# Bos taurus IMPA1 – Inositol monophosphatase 1

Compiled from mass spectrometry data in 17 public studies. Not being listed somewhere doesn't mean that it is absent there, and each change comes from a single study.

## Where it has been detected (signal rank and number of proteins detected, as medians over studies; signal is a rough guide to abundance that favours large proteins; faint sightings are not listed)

- foodcrust; #110 of 230 (1 study)
- vitreous humor; #310 of 1200 (1 study)
- myoblasts; #970 of 4800 (1 study)
- oocytes; #340 of 560 (1 study)
- sperm; #700 of 2100 (2 studies, 670 to 730)
- arcuate nucleus; #1400 of 4300 (1 study)
- milk somatic cells; #830 of 1500 (1 study)
- anterior pituitary; #1300 of 3800 (1 study)
- testis; #1500 of 4400 (1 study)
- rumen epithelium; #1300 of 3000 (1 study)
- kidney; #1900 of 5200 (1 study)
- blastocyst; #1400 of 2300 (1 study)
- granulosa cells; #2300 of 4100 (1 study)

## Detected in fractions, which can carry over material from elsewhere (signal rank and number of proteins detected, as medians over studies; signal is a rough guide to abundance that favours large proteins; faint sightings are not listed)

- vitreous humor, extracellular vesicles; #180 of 970 (1 study)
- rod outer segments, membranes; #590 of 2900 (1 study)

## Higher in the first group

- corpus luteum of German Fleckvieh dairy cows | estrous cycle day 8-12 vs day 5-7 | 1.8-fold (n=8)

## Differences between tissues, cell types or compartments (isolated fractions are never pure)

- insoluble fraction of lens cortex fiber cells from bovine lenses | outer cortex region 2 vs inner cortex | 2.1-fold lower (n=4)